== N-Methylserotonin ==

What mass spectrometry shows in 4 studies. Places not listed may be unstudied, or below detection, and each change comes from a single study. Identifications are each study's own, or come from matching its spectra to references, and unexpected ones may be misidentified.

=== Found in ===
- feces (Homo sapiens)	2 studies
- feces (Mus musculus)	1 study
- cultured cells (Veillonella parvula)	1 study
- feces (microbial community with Homo sapiens)	1 study

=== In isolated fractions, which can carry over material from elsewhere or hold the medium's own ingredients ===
- cultured cells, culture medium (Veillonella parvula)	1 study

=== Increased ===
- feces of adult male C57BL/6 mice; Altered Schaedler flora colonization vs germ-free: 2.1× (n=6)
- feces of adult male C57BL/6 mice; specific pathogen free microbiota vs germ-free: 5.8× (n=6)